# Mus musculus Tssk4 Testis-specific serine/threonine-protein kinase 4

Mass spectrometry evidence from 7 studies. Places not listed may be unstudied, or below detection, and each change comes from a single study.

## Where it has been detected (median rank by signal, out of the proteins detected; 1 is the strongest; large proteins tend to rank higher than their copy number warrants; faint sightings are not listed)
- sperm — no. 600 of 4200 (3 studies, 500 to 1200)
- testis — no. 3400 of 8400 (1 study)

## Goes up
- sorted male germ cells from mouse testis; round spermatids vs late diplotene spermatocytes: quantified only in Round spermatids (n=3)
- sorted male germ cells from mouse testis; zygotene vs leptotene spermatocytes: 2.2× (n=3)

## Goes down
- testes of adult mice; Mov10l1 conditional knockout vs littermate control: 2.7× (n=5)
- testis of six-week-old male C57 mice; NHWD870 (4 mg/kg, 3 weeks) vs untreated: 1.9× (n=3)